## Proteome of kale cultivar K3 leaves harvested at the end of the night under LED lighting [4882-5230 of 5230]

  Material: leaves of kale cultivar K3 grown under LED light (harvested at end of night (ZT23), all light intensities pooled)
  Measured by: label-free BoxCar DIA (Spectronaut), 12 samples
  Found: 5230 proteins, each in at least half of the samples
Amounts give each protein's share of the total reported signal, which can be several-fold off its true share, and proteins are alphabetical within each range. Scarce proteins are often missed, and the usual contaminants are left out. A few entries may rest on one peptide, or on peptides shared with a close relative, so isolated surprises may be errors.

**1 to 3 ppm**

| id | name |
| --- | --- |
| A0A0D2ZQ33 | FSH1 domain-containing protein |
| A0A0D2ZQQ0 | Isocitrate dehydrogenase |
| A0A0D2ZXN3 | Transcription initiation factor IIF subunit alpha |
| A0A0D3A1X6 | Arginine decarboxylase |
| A0A0D3A394 | 6-hydroxymethyl-7,8-dihydropterin pyrophosphokinase |
| A0A0D3A615 | BAT2_N domain-containing protein |
| A0A0D3AC84 | Dynamin-type G domain-containing protein |
| A0A0D3ADC0 | Uncharacterized protein |
| A0A0D3AER3 | Exocyst complex component Sec8 |
| A0A0D3AFJ7 | Uncharacterized protein |
| A0A0D3AHJ6 | Importin subunit alpha |
| A0A0D3AIC6 | RRM domain-containing protein |
| A0A0D3AIQ0 | Thylakoid membrane protein TERC, chloroplastic |
| A0A0D3AIQ9 | Mitochondrial fission 1 protein |
| A0A0D3AIW2 | phospholipid:diacylglycerol acyltransferase |
| A0A0D3AK31 | NAD(+) diphosphatase |
| A0A0D3AMQ0 | Rab-GAP TBC domain-containing protein |
| A0A0D3ANH8 | Peptidase A2 domain-containing protein |
| A0A0D3APW3 | Uncharacterized protein |
| A0A0D3AQC1 | Protein kinase domain-containing protein |
| A0A0D3AQE4 | UDENN domain-containing protein |
| A0A0D3AXZ9 | Cation-transporting ATPase |
| A0A0D3AZY7 | WD_REPEATS_REGION domain-containing protein |
| A0A0D3B095 | Carboxypeptidase |
| A0A0D3B1N0 | Gamma-tubulin complex component |
| A0A0D3B5P9 | Haloacid dehalogenase-like hydrolase domain-containing protein Sgpp |
| A0A0D3B6A7 | C3H1-type domain-containing protein |
| A0A0D3B6I0 | Glutathione peroxidase |
| A0A0D3B8R2 | CP-type G domain-containing protein |
| A0A0D3BAB6 | Uncharacterized protein |
| A0A0D3BD87 | Hexosyltransferase |
| A0A0D3BFD4 | PKS_ER domain-containing protein |
| A0A0D3BFP5 | Wbp11/ELF5/Saf1 N-terminal domain-containing protein |
| A0A0D3BFV2 | Uncharacterized protein |
| A0A0D3BG55 | DNA-directed RNA polymerase III subunit RPC3 |
| A0A0D3BIP9 | t-SNARE coiled-coil homology domain-containing protein |
| A0A0D3BJ86 | HECT domain-containing protein |
| A0A0D3BJ95 | Eukaryotic translation initiation factor 4B3 |
| A0A0D3BL51 | Iso_dh domain-containing protein |
| A0A0D3BNB8 | RNA helicase |
| A0A0D3BND0 | Cellulose synthase-like protein E1 |
| A0A0D3BQ84 | Cytochrome P450 |
| A0A0D3BZ35 | UPF0029 domain-containing protein |
| A0A0D3C257 | 3'-5' exonuclease domain-containing protein |
| A0A0D3C2B5 | CP-type G domain-containing protein |
| A0A0D3C2G9 | Glycosyltransferase |
| A0A0D3C5K4 | DUF309 domain-containing protein |
| A0A0D3CAH5 | Utp12 domain-containing protein |
| A0A0D3CBI1 | Glycosyltransferase |
| A0A0D3CC39 | Uncharacterized protein |
| A0A0D3CCU0 | Teneurin NHL domain-containing protein |
| A0A0D3CCU6 | RING-type domain-containing protein |
| A0A0D3CDF5 | Small ribosomal subunit protein mS23 |
| A0A0D3CE88 | Malectin_like domain-containing protein |
| A0A0D3CGY0 | SWIB domain-containing protein |
| A0A0D3CH77 | DUF7081 domain-containing protein |
| A0A0D3CH96 | Protein TIME FOR COFFEE |
| A0A0D3CHB2 | BED-type domain-containing protein |
| A0A0D3CJT4 | O-fucosyltransferase family protein |
| A0A0D3CKL2 | Uncharacterized protein |
| A0A0D3CLD6 | non-specific serine/threonine protein kinase |
| A0A0D3CP92 | DYW_deaminase domain-containing protein |
| A0A0D3CPJ0 | Protein kinase domain-containing protein |
| A0A0D3CRW4 | Dolichyl-diphosphooligosaccharide--protein glycotransferase |
| A0A0D3CRX9 | AB hydrolase-1 domain-containing protein |
| A0A0D3CUU8 | Phosphoinositide phosphatase SAC9 |
| A0A0D3CVJ2 | Coatomer subunit beta' |
| A0A0D3CVS8 | AAA domain-containing protein |
| A0A0D3D066 | Non-specific serine/threonine protein kinase |
| A0A0D3D1V5 | t-SNARE coiled-coil homology domain-containing protein |
| A0A0D3DEP3 | Glyco_transf_20 domain-containing protein |
| A0A0D3DGZ3 | FGGY carbohydrate kinase domain-containing protein |
| A0A0D3DH53 | Omega-protein |
| A0A0D3DJ24 | Sep15_SelM domain-containing protein |
| A0A0D3DSG0 | Vacuolar protein sorting-associated protein 35 |
| A0A0D3DTJ3 | Glucose-methanol-choline oxidoreductase N-terminal domain-containing protein |
| A0A0D3DX21 | Tudor domain-containing protein |
| A0A0D3E1X1 | BAH domain-containing protein |
| A0A0D3E250 | CG-1 domain-containing protein |
| A0A0D3E313 | Uncharacterized protein |
| A0A0D3E3R2 | Beta-fructofuranosidase |
| A0A0D3E415 | 2-C-methyl-D-erythritol 2,4-cyclodiphosphate synthase |
| A0A0D3EBG7 | DEK_C domain-containing protein |
| A0A0D3EGA7 | Clathrin light chain |

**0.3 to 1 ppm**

| id | name |
| --- | --- |
| A0A0D2ZQE4 | Cysteinyl-tRNA synthetase |
| A0A0D2ZR64 | GRAS domain-containing protein |
| A0A0D2ZR66 | AAA domain-containing protein |
| A0A0D2ZSD8 | CCHC-type domain-containing protein |
| A0A0D3A144 | SpoU_methylase domain-containing protein |
| A0A0D3A1E1 | Phospho-2-dehydro-3-deoxyheptonate aldolase |
| A0A0D3A1K2 | DUF726 domain-containing protein |
| A0A0D3A3Q4 | Uncharacterized protein |
| A0A0D3A3Q8 | Tyrosine decarboxylase |
| A0A0D3ACK4 | Protein CASP |
| A0A0D3AEH6 | Myb/SANT-like domain-containing protein |
| A0A0D3AHN0 | Uncharacterized protein |
| A0A0D3AHS5 | 3-ketoacyl-CoA synthase |
| A0A0D3AIS0 | 1,3-beta-glucan synthase |
| A0A0D3AJ93 | S4 RNA-binding domain-containing protein |
| A0A0D3AM14 | Rab3 GTPase-activating protein catalytic subunit |
| A0A0D3AN50 | Uncharacterized protein |
| A0A0D3AR35 | SHSP domain-containing protein |
| A0A0D3AYV7 | Uncharacterized protein |
| A0A0D3B1K1 | PKS_ER domain-containing protein |
| A0A0D3B255 | Sucrose synthase |
| A0A0D3B4G6 | Protein kinase domain-containing protein |
| A0A0D3B4K1 | 26S proteasome non-ATPase regulatory subunit 1 homolog |
| A0A0D3B5M1 | DUF7903 domain-containing protein |
| A0A0D3B617 | F-box domain-containing protein |
| A0A0D3B809 | Ubiquitin carboxyl-terminal hydrolase |
| A0A0D3B921 | JmjC domain-containing protein |
| A0A0D3B9J7 | Protein SCAI |
| A0A0D3B9P1 | Serine/threonine-protein kinase BSK1-like TPR repeats domain-containing protein |
| A0A0D3BAU3 | Expp1 protein |
| A0A0D3BAY1 | chitinase |
| A0A0D3BC44 | Uncharacterized protein |
| A0A0D3BCA4 | RING-type E3 ubiquitin transferase |
| A0A0D3BD14 | Sec20 C-terminal domain-containing protein |
| A0A0D3BEM5 | Methyltransferase type 11 domain-containing protein |
| A0A0D3BFD2 | VHS domain-containing protein |
| A0A0D3BHV4 | zf-C2HC5 domain-containing protein |
| A0A0D3BIA0 | Uncharacterized protein |
| A0A0D3BJZ3 | Pentacotripeptide-repeat region of PRORP domain-containing protein |
| A0A0D3BK35 | Uncharacterized protein |
| A0A0D3BL95 | PLCXc domain-containing protein |
| A0A0D3BL98 | PNP_UDP_1 domain-containing protein |
| A0A0D3BLL2 | Dynamin-type G domain-containing protein |
| A0A0D3BMG4 | Vps53_N domain-containing protein |
| A0A0D3BU32 | 11S globulin |
| A0A0D3BWX6 | Uncharacterized protein |
| A0A0D3BYI9 | FAS1 domain-containing protein |
| A0A0D3C221 | LRRNT_2 domain-containing protein |
| A0A0D3C2T9 | PUM-HD domain-containing protein |
| A0A0D3C2Z9 | Ubiquitin-like domain-containing protein |
| A0A0D3C4W5 | SOUL heme-binding protein |
| A0A0D3C741 | Pentacotripeptide-repeat region of PRORP domain-containing protein |
| A0A0D3C876 | CBM20 domain-containing protein |
| A0A0D3C8E8 | Uncharacterized protein |
| A0A0D3C8J5 | Beta_elim_lyase domain-containing protein |
| A0A0D3C8W6 | Pentacotripeptide-repeat region of PRORP domain-containing protein |
| A0A0D3C970 | PPR_long domain-containing protein |
| A0A0D3C987 | Secretory carrier-associated membrane protein |
| A0A0D3C9A4 | Usp domain-containing protein |
| A0A0D3CA72 | Splicing factor 3A subunit 1 |
| A0A0D3CAG4 | MBD domain-containing protein |
| A0A0D3CAV8 | Small ribosomal subunit protein mS29 |
| A0A0D3CB17 | TFIID_20kDa domain-containing protein |
| A0A0D3CDD5 | Membrane insertase YidC/Oxa/ALB C-terminal domain-containing protein |
| A0A0D3CFP2 | DNA-binding protein |
| A0A0D3CFY5 | Protein kinase domain-containing protein |
| A0A0D3CGK6 | SET domain-containing protein |
| A0A0D3CHA5 | mRNA decay factor PAT1 domain-containing protein |
| A0A0D3CI45 | Armadillo repeat-containing domain-containing protein |
| A0A0D3CLU0 | Uncharacterized protein |
| A0A0D3CRU0 | 1-phosphatidylinositol-3-phosphate 5-kinase |
| A0A0D3CU54 | Cytochrome P450 |
| A0A0D3CUD7 | 1-acylglycerol-3-phosphate O-acyltransferase |
| A0A0D3CUP7 | Importin N-terminal domain-containing protein |
| A0A0D3CV42 | RNA helicase |
| A0A0D3CVY5 | Bulb-type lectin domain-containing protein |
| A0A0D3CYQ0 | YqaJ domain-containing protein |
| A0A0D3CYZ7 | Epimerase domain-containing protein |
| A0A0D3CZR1 | Auxin efflux carrier component |
| A0A0D3D0T1 | J domain-containing protein |
| A0A0D3D0U9 | NmrA domain-containing protein |
| A0A0D3D1E8 | Thaumatin-like protein |
| A0A0D3D1H9 | Endoplasmic reticulum vesicle transporter C-terminal domain-containing protein |
| A0A0D3D215 | Uncharacterized protein |
| A0A0D3D220 | Aminotran_1_2 domain-containing protein |
| A0A0D3D2W5 | diacylglycerol kinase |
| A0A0D3D472 | UNC-50 family protein |
| A0A0D3D8S5 | SET domain-containing protein |
| A0A0D3DB07 | Uncharacterized protein |
| A0A0D3DBH0 | Pectinesterase |
| A0A0D3DBP8 | Non-haem dioxygenase N-terminal domain-containing protein |
| A0A0D3DBT0 | HIT domain-containing protein |
| A0A0D3DE07 | Macrophage migration inhibitory factor family protein |
| A0A0D3DEN9 | PDZ domain-containing protein |
| A0A0D3DF43 | Uncharacterized protein |
| A0A0D3DFR0 | Protein kinase domain-containing protein |
| A0A0D3DFV0 | Uncharacterized protein |
| A0A0D3DGG2 | AAA domain-containing protein |
| A0A0D3DHA0 | Tudor domain-containing protein |
| A0A0D3DJ63 | SAM-dependent MTase RsmB/NOP-type domain-containing protein |
| A0A0D3DLQ1 | Xyloglucan endotransglucosylase/hydrolase |
| A0A0D3DM42 | AB hydrolase-1 domain-containing protein |
| A0A0D3DM48 | Importin subunit alpha |
| A0A0D3DRK5 | Protein DEFECTIVE IN MERISTEM SILENCING 3 |
| A0A0D3DSY7 | Methyltransf_11 domain-containing protein |
| A0A0D3DTD6 | CRM domain-containing protein |
| A0A0D3DTI0 | FCP1 homology domain-containing protein |
| A0A0D3DY81 | GH10 domain-containing protein |
| A0A0D3DYM0 | TPT domain-containing protein |
| A0A0D3DYV6 | Beta-hexosaminidase |
| A0A0D3DZZ0 | Vacuolar protein sorting-associated protein 51 homolog |
| A0A0D3E1E5 | RRM domain-containing protein |
| A0A0D3E208 | Putative heme chaperone |
| A0A0D3E271 | Pectinesterase |
| A0A0D3E5X9 | Protein kinase domain-containing protein |
| A0A0D3E6C3 | Uncharacterized protein |
| A0A0D3E843 | Allantoinase |
| A0A0D3EAL9 | ULP_PROTEASE domain-containing protein |
| A0A0D3ECP6 | Uncharacterized protein |
| A0A0D3EDW2 | TPT domain-containing protein |
| A0A0D3EH00 | Heparanase-like protein 1 |
| A0A0D3EH84 | CDK5RAP3-like protein |

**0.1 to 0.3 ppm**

| id | name |
| --- | --- |
| A0A0D2ZSD6 | Non-lysosomal glucosylceramidase |
| A0A0D2ZU98 | Protein kinase domain-containing protein |
| A0A0D3A146 | PKS_ER domain-containing protein |
| A0A0D3A489 | non-specific serine/threonine protein kinase |
| A0A0D3A6K9 | NusB domain-containing protein |
| A0A0D3A7S0 | Two-component response regulator |
| A0A0D3A879 | Uncharacterized protein |
| A0A0D3A8Y3 | Retrotrans_gag domain-containing protein |
| A0A0D3AEI2 | Fe2OG dioxygenase domain-containing protein |
| A0A0D3AIU9 | WD_REPEATS_REGION domain-containing protein |
| A0A0D3AKI7 | Mitogen-activated protein kinase |
| A0A0D3AUJ5 | Beta-ketoacyl-[acyl-carrier-protein] synthase I |
| A0A0D3AZQ4 | DUF668 domain-containing protein |
| A0A0D3B111 | Chalcone synthase |
| A0A0D3B3Y0 | SH3 domain-containing protein |
| A0A0D3B6C3 | Complex I-ESSS |
| A0A0D3B6R7 | Phytocyanin domain-containing protein |
| A0A0D3B8E3 | Protein kinase domain-containing protein |
| A0A0D3B977 | Ribosome-recycling factor, chloroplastic |
| A0A0D3B986 | RING-type domain-containing protein |
| A0A0D3BGY2 | Uncharacterized protein |
| A0A0D3BHP2 | Helicase ATP-binding domain-containing protein |
| A0A0D3BM15 | LisH domain-containing protein |
| A0A0D3BRZ5 | LRRNT_2 domain-containing protein |
| A0A0D3BUY5 | ATP phosphoribosyltransferase |
| A0A0D3C3A0 | F-box domain-containing protein |
| A0A0D3C7R1 | NEDD8-activating enzyme E1 regulatory subunit |
| A0A0D3CAV3 | Protein FAM32A-like |
| A0A0D3CBC0 | Photosynthetic NDH subcomplex B 4 |
| A0A0D3CD52 | RuBisCO large subunit-binding protein subunit beta, chloroplastic |
| A0A0D3CG28 | PHD-type domain-containing protein |
| A0A0D3CPS7 | Cytokinin riboside 5'-monophosphate phosphoribohydrolase |
| A0A0D3CUB1 | Protein FATTY ACID EXPORT 1, chloroplastic |
| A0A0D3CWW7 | Sucrose synthase |
| A0A0D3CWZ5 | SET domain-containing protein |
| A0A0D3D3Q7 | Amidophosphoribosyltransferase |
| A0A0D3D819 | Uncharacterized protein |
| A0A0D3DAX2 | Ribosomal_L18e/L15P domain-containing protein |
| A0A0D3DKV6 | Uncharacterized protein |
| A0A0D3DRW7 | BAT2 N-terminal domain-containing protein |
| A0A0D3DTW6 | Protein FATTY ACID EXPORT 1, chloroplastic |
| A0A0D3DUR2 | Hexosyltransferase |
| A0A0D3DV09 | Pectin acetylesterase |
| A0A0D3DWU0 | RRM domain-containing protein |
| A0A0D3E1E1 | Transcription initiation factor TFIID subunit 5 |
| A0A0D3E340 | Uncharacterized protein |
| A0A0D3EFK9 | Protein kinase domain-containing protein |

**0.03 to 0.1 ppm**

| gene or accession | description |
| --- | --- |
| A0A0D3A210 | RBR-type E3 ubiquitin transferase |
| A0A0D3AMH6 | Pectinesterase |
| A0A0D3AQ79 | GMC_OxRdtase_N domain-containing protein |
| A0A0D3BXR6 | UBC core domain-containing protein |
| A0A0D3C0N7 | Eukaryotic translation initiation factor 3 subunit J |
| A0A0D3D620 | FAM91 N-terminal domain-containing protein |
| A0A0D3DBT5 | Uncharacterized protein |
| A0A0D3E2R0 | non-specific serine/threonine protein kinase |
| A0A0D3E6Y0 | Gamma-glutamylcyclotransferase family protein |

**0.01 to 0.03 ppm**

| gene or accession | description |
| --- | --- |
| A0A0D3B6N1 | 6,7-dimethyl-8-ribityllumazine synthase |
| A0A0D3DHX5 | Cold shock domain protein 1 |
| A0A0D3DLS1 | t-SNARE coiled-coil homology domain-containing protein |
| A0A0D3DNX1 | Peptidase S59 domain-containing protein |

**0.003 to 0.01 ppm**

| gene or accession | name |
| --- | --- |
| A0A0D2ZVC2 | Uncharacterized protein |
| A0A0D3A5S3 | UDP-glucose 4-epimerase |
| A0A0D3A667 | E3 ubiquitin ligase |
| A0A0D3A7J8 | Heat shock 70 kDa protein 17 |
| A0A0D3A877 | ADP-ribosylation factor-like protein 5 |
| A0A0D3AII9 | Uncharacterized protein |
| A0A0D3AK98 | CCT-beta |
| A0A0D3AQI3 | HVA22-like protein |
| A0A0D3AQY2 | SAM_MT_ERG6_SMT domain-containing protein |
| A0A0D3B1S1 | CCR4-NOT transcription complex subunit 3 |
| A0A0D3B2U4 | E3 ubiquitin-protein ligase listerin |
| A0A0D3B550 | Uncharacterized protein |
| A0A0D3B6F1 | RRM domain-containing protein |
| A0A0D3B873 | Protein kinase domain-containing protein |
| A0A0D3B8M1 | DUF4408 domain-containing protein |
| A0A0D3BAD5 | Pectin acetylesterase |
| A0A0D3BB50 | DC1 domain-containing protein |
| A0A0D3BBI8 | RanBP2-type domain-containing protein |
| A0A0D3BC23 | Phospholipase A-2-activating protein |
| A0A0D3BFM4 | Phosphoglycerate mutase family protein |
| A0A0D3BG07 | DUF7795 domain-containing protein |
| A0A0D3BN75 | DUF1639 domain-containing protein |
| A0A0D3BPJ5 | Electron transfer flavoprotein-ubiquinone oxidoreductase |
| A0A0D3BRC3 | Glycosyltransferase |
| A0A0D3BSS1 | Beta-amylase |
| A0A0D3BUL3 | Protein kinase domain-containing protein |
| A0A0D3BWJ0 | SEC7 domain-containing protein |
| A0A0D3C5G5 | Initiator tRNA phosphoribosyl transferase family protein |
| A0A0D3C6X6 | HMA domain-containing protein |
| A0A0D3CA70 | Valyl-tRNA synthetase |
| A0A0D3CAH9 | WD_REPEATS_REGION domain-containing protein |
| A0A0D3CEH9 | GBF-interacting protein 1 N-terminal domain-containing protein |
| A0A0D3CGK1 | G-patch domain-containing protein |
| A0A0D3CHW6 | JmjC domain-containing protein |
| A0A0D3CL10 | rRNA biogenesis protein RRP5 |
| A0A0D3CTY3 | Chalcone-flavonone isomerase family protein |
| A0A0D3D8L5 | COP1-interacting protein 7 |
| A0A0D3D9B1 | PCI domain-containing protein |
| A0A0D3DD93 | HMA domain-containing protein |
| A0A0D3DGB6 | GrpE protein homolog |
| A0A0D3DJV7 | ATP-dependent DNA helicase 2 subunit KU80 |
| A0A0D3DPB9 | Pep3_Vps18 domain-containing protein |
| A0A0D3DQZ8 | Polyadenylate-binding protein |
| A0A0D3DS70 | Uncharacterized protein |
| A0A0D3DSK3 | RRM domain-containing protein |
| A0A0D3DTY7 | Uncharacterized protein |
| A0A0D3DYC3 | CBS domain-containing protein |
| A0A0D3E788 | Protein transport protein sec16 |

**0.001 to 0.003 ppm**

| gene or accession | protein |
| --- | --- |
| A0A0D2ZPF3 | Protein COFACTOR ASSEMBLY OF COMPLEX C SUBUNIT B CCB1, chloroplastic |
| A0A0D2ZSE9 | Ubiquitin-like domain-containing protein |
| A0A0D2ZSN2 | Methyltransferase-like protein 1 |
| A0A0D2ZYY2 | Uncharacterized protein |
| A0A0D3A0D6 | Pectate lyase |
| A0A0D3A1R0 | HMG box domain-containing protein |
| A0A0D3A3X8 | Arf-GAP domain-containing protein |
| A0A0D3A7U5 | 60S ribosome subunit biogenesis protein NIP7 homolog |
| A0A0D3A8T5 | RING-type E3 ubiquitin transferase |
| A0A0D3ADA5 | Glucan endo-1,3-beta-D-glucosidase |
| A0A0D3AFM0 | Histone deacetylase |
| A0A0D3AKG0 | Uncharacterized protein |
| A0A0D3B4E4 | Uncharacterized protein |
| A0A0D3B9N9 | Protein CLP1 homolog |
| A0A0D3B9P7 | TRUD domain-containing protein |
| A0A0D3BFK8 | Lipase_GDSL domain-containing protein |
| A0A0D3BPS3 | AAI domain-containing protein |
| A0A0D3C0X5 | Phenylalanine ammonia-lyase |
| A0A0D3CA28 | Ribosomal_L16 domain-containing protein |
| A0A0D3CAE3 | BRO1 domain-containing protein |
| A0A0D3CPH8 | Elongator complex protein 2 |
| A0A0D3CYP8 | F-box domain-containing protein |
| A0A0D3D0X7 | CCHC-type domain-containing protein |
| A0A0D3D7N8 | PCI domain-containing protein |
| A0A0D3D836 | Uncharacterized protein |
| A0A0D3DBG9 | Uncharacterized protein |
| A0A0D3DDC7 | Prefoldin subunit 5 |
| A0A0D3DP33 | Receptor-like serine/threonine-protein kinase |
| A0A0D3DQH1 | DUF4005 domain-containing protein |
| A0A0D3DQL0 | 4-coumarate--CoA ligase |
| A0A0D3DZN5 | Methenyltetrahydrofolate cyclohydrolase |
| A0A0D3E1L2 | LRRNT_2 domain-containing protein |
| A0A0D3E2G9 | Uncharacterized protein |
| A0A0D3E8C1 | Dynamin-type G domain-containing protein |
| A0A0D3EE33 | Hydrolase_4 domain-containing protein |